== CAR 19:1 ==

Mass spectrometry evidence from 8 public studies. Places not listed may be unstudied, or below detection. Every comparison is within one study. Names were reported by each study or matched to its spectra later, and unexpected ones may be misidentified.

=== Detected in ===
liver (Mus musculus)  3 studies
left ventricle (Homo sapiens)  2 studies
skeletal muscle (Mus musculus)  2 studies
epididymal adipose tissue (Mus musculus)  1 study
cerebral cortex (Mus musculus)  1 study
liver tumor (Mus musculus)  1 study
bone marrow-derived macrophages (Mus musculus)  1 study
blood serum (Rattus norvegicus)  1 study

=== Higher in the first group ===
bone marrow-derived macrophages from mice | LPS plus IFNγ vs untreated | 2.7-fold (n=4)
cerebral cortex of male C57BL/6J mice | aged (112 weeks) vs young (8 weeks) | 1.8-fold (n=5)
liver of male C57BL/6J mice | aged (112 weeks) vs young (8 weeks) | 1.6-fold (n=5)